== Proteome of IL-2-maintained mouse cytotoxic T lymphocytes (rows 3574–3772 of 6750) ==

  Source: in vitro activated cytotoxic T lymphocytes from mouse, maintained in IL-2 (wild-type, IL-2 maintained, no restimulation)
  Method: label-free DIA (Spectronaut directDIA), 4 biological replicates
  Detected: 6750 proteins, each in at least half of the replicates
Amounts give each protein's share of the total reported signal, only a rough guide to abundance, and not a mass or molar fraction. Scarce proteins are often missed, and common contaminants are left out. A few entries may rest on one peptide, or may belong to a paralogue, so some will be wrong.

Stx12 [Q9ER00]: 12 ppm; Uba5 [Q8VE47]: 12 ppm; Dennd11 [Q3UHG7]: 12 ppm; Mindy3 [Q9CV28]: 12 ppm; Map6 [Q7TSJ2]: 11 ppm; Nfs1 [Q9Z1J3]: 11 ppm; Naga [Q9QWR8]: 11 ppm; Me1 [P06801]: 11 ppm; Hars2 [Q99KK9]: 11 ppm; Wdr70 [Q3TWF6]: 11 ppm; Trappc13 [Q3TIR1]: 11 ppm; Cryz [P47199]: 11 ppm; Aldh1b1 [Q9CZS1]: 11 ppm; Kti12 [Q9D1R2]: 11 ppm; Alg8 [Q6P8H8]: 11 ppm; Fancd2 [Q80V62]: 11 ppm; Sdhc [Q9CZB0]: 11 ppm; Tmco6 [Q8BQX5]: 11 ppm; Trex1 [Q91XB0]: 11 ppm; Taf9 [Q8VI33]: 11 ppm; Mob2 [Q8VI63]: 11 ppm; Tamm41 [Q3TUH1]: 11 ppm.
Mrps28 [Q9CY16]: 11 ppm; Diablo [Q9JIQ3]: 11 ppm; Nudt9 [Q8BVU5]: 11 ppm; Pef1 [Q8BFY6]: 11 ppm; Sfr1 [Q8BP27]: 11 ppm; Suox [Q8R086]: 11 ppm; Ints2 [Q80UK8]: 11 ppm; Rrp8 [Q9DB85]: 11 ppm; Hsd17b8 [P50171]: 11 ppm; Mga [A2AWL7]: 11 ppm; Shoc2 [O88520]: 11 ppm; Uncharacterized protein CXorf38 homolog (Q8C5K5): 11 ppm; Icam1 [P13597]: 11 ppm; Mrfap1 [Q9CQL7]: 11 ppm; Atp6v0d1 [P51863]: 11 ppm; Ppp3ca [P63328]: 11 ppm; Cnot11 [Q9CWN7]: 11 ppm; Enkur [Q6SP97]: 11 ppm; Med14 [A2ABV5]: 11 ppm; Ttc5 [Q99LG4]: 11 ppm; Bmp2k [Q91Z96]: 11 ppm; Ring1 [O35730]: 11 ppm.
Ubqln4 [Q99NB8]: 11 ppm; Cog6 [Q8R3I3]: 11 ppm; Cox20 [Q9D7J4]: 11 ppm; Mrpl41 [Q9CQN7]: 11 ppm; Tmx4 [Q8C0L0]: 11 ppm; Dlg1 [Q811D0]: 11 ppm; Prune1 [Q8BIW1]: 11 ppm; Ppp1r2 [Q9DCL8]: 11 ppm; Anapc7 [Q9WVM3]: 11 ppm; Cenpe [Q6RT24]: 11 ppm; Hexim1 [Q8R409]: 11 ppm; Obi1 [Q8K2Y0]: 11 ppm; Grsf1 [Q8C5Q4]: 11 ppm; Rpp40 [Q8R1F9]: 11 ppm; Armc10 [Q9D0L7]: 11 ppm; Uqcrq [Q9CQ69]: 11 ppm; Ly6e [Q64253]: 11 ppm; Gatd1 [Q8BFQ8]: 11 ppm; Med24 [Q99K74]: 11 ppm; Rabl6 [Q5U3K5]: 11 ppm; Ncaph2 [Q8BSP2]: 11 ppm; Ccdc43 [Q9CR29]: 11 ppm.
Fam118b [Q8C569]: 11 ppm; Nipsnap1 [O55125]: 11 ppm; Gpr68 [Q8BFQ3]: 11 ppm; Chp1 [P61022]: 11 ppm; Zbp1 [Q9QY24]: 11 ppm; Bud23 [Q9CY21]: 11 ppm; Ppp1r12c [Q3UMT1]: 11 ppm; Nudt3 [Q9JI46]: 11 ppm; Taok1 [Q5F2E8]: 11 ppm; Tmem68 [Q9D850]: 11 ppm; Txnl4a [P83877]: 11 ppm; Scrn2 [Q8VCA8]: 11 ppm; Tmem165 [P52875]: 11 ppm; Plscr1 [Q9JJ00]: 11 ppm; Tbl1x [Q9QXE7]: 11 ppm; Tom1 [O88746]: 11 ppm; Usp8 [Q80U87]: 11 ppm; Zfand6 [Q9DCH6]: 11 ppm; Baz2a [Q91YE5]: 11 ppm; Elovl5 [Q8BHI7]: 11 ppm; Ppic [P30412]: 11 ppm; Acot13 [Q9CQR4]: 11 ppm.
Atp5mj [P56379]: 11 ppm; Brd1 [G5E8P1]: 11 ppm; Mlh1 [Q9JK91]: 11 ppm; Vamp8 [O70404]: 11 ppm; Tnf [P06804]: 11 ppm; Sh2d3c [Q9QZS8]: 11 ppm; Prkca [P20444]: 11 ppm; Syngr2 [O55101]: 11 ppm; Ggct [Q9D7X8]: 11 ppm; Hikeshi [Q9DD02]: 11 ppm; Gfm2 [Q8R2Q4]: 11 ppm; Cxxc1 [Q9CWW7]: 11 ppm; Ints12 [Q9D168]: 11 ppm; Ehbp1l1 [Q99MS7]: 11 ppm; Elmo2 [Q8BHL5]: 11 ppm; Cpt1a [P97742]: 11 ppm; Znf830 [Q8R1N0]: 11 ppm; Nckap5 [E9QAE1]: 11 ppm; Rfx1 [P48377]: 11 ppm; Parp3 [Q3ULW8]: 11 ppm; Glrx5 [Q80Y14]: 11 ppm; Iigp1 [Q9QZ85]: 11 ppm.
Kin [Q8K339]: 11 ppm; Aebp2 [Q9Z248]: 11 ppm; Dennd4a [E9Q8V6]: 11 ppm; Isoc2a [P85094]: 11 ppm; Txnrd2 [Q9JLT4]: 11 ppm; Timm23 [Q9WTQ8]: 11 ppm; Vti1b [O88384]: 11 ppm; Polr3f [Q921X6]: 11 ppm; Dipk2a [Q3USZ8]: 11 ppm; Eme1 [Q8BJW7]: 11 ppm; Ube2h [P62257]: 11 ppm; Sun1 [Q9D666]: 11 ppm; Ankrd28 [Q505D1]: 11 ppm; Trmt1 [Q3TX08]: 11 ppm; Tigar [Q8BZA9]: 11 ppm; Ube2q2 [Q8K2Z8]: 10 ppm; Gosr2 [O35166]: 10 ppm; Yif1b [Q9CX30]: 10 ppm; Snap29 [Q9ERB0]: 10 ppm; Strn4 [P58404]: 10 ppm; Mrpl17 [Q9D8P4]: 10 ppm; Rgs10 [Q9CQE5]: 10 ppm.
Gem [P55041]: 10 ppm; Dohh [Q99LN9]: 10 ppm; Ulk3 [Q3U3Q1]: 10 ppm; Bcl7b [Q921K9]: 10 ppm; Taf6 [Q62311]: 10 ppm; Mrpl2 [Q9D773]: 10 ppm; Supt4h1a/Supt4h1b [P63271]: 10 ppm; Osbpl9 [A2A8Z1]: 10 ppm; Pdcl [Q9DBX2]: 10 ppm; Haus4 [Q8BFT2]: 10 ppm; Med27 [Q9DB40]: 10 ppm; Polr2l [P62876]: 10 ppm; Atr [Q9JKK8]: 10 ppm; Etnk1 [Q9D4V0]: 10 ppm; Cog4 [Q8R1U1]: 10 ppm; Tyw1 [Q8BJM7]: 10 ppm; Nipsnap3b [Q9CQE1]: 10 ppm; Cmc1 [Q9CPZ8]: 10 ppm; Trim21 [Q62191]: 10 ppm; Emc10 [Q3TAS6]: 10 ppm; Spty2d1 [Q68FG3]: 10 ppm; Adss1 [P28650]: 10 ppm.
Mrpl49 [Q9CQ40]: 10 ppm; Cdc27 [A2A6Q5]: 10 ppm; Dlgap4 [B1AZP2]: 10 ppm; Ccdc12 [Q8R344]: 10 ppm; Flad1 [Q8R123]: 10 ppm; Ndufaf7 [Q9CWG8]: 10 ppm; Wdr89 [Q9D0R9]: 10 ppm; Stambpl1 [Q76N33]: 10 ppm; Limk2 [O54785]: 10 ppm; Rgs3 [Q9DC04]: 10 ppm; Tspo [P50637]: 10 ppm; Mpg [Q04841]: 10 ppm; Cdk17 [Q8K0D0]: 10 ppm; Map4k2 [Q61161]: 10 ppm; Dph7 [Q9CYU6]: 10 ppm; Dock1 [Q8BUR4]: 10 ppm; Amfr [Q9R049]: 10 ppm; Ly6a [P05533]: 10 ppm; Churc1 [Q6DG52]: 10 ppm; Tbcel [Q8C5W3]: 10 ppm; Nfyc [P70353]: 10 ppm; Cobll1 [Q3UMF0]: 10 ppm.
Aga [Q64191]: 10 ppm; Irf2bp1 [Q8R3Y8]: 10 ppm; Higd1a [Q9JLR9]: 10 ppm; Trappc1 [Q5NCF2]: 10 ppm; Rhot2 [Q8JZN7]: 10 ppm; Pdxp [P60487]: 10 ppm; Eomes [O54839]: 10 ppm; Brd7 [O88665]: 10 ppm; Surf2 [P09926]: 10 ppm; Ep300 [B2RWS6]: 10 ppm; Timm10 [P62073]: 10 ppm; H2-Q8 [P14430]: 10 ppm; Cryzl1 [Q921W4]: 10 ppm; Spast [Q9QYY8]: 10 ppm; Znf330 [Q922H9]: 10 ppm; Cmss1 [Q9CZT6]: 10 ppm; Ddx55 [Q6ZPL9]: 10 ppm; Atad5 [Q4QY64]: 10 ppm; Dnaja4 [Q9JMC3]: 10 ppm; Ndufb7 [Q9CR61]: 9.9 ppm; Akap9 [Q70FJ1]: 9.9 ppm; Exoc7 [O35250]: 9.9 ppm.
Taf6l [Q8R2K4]: 9.9 ppm.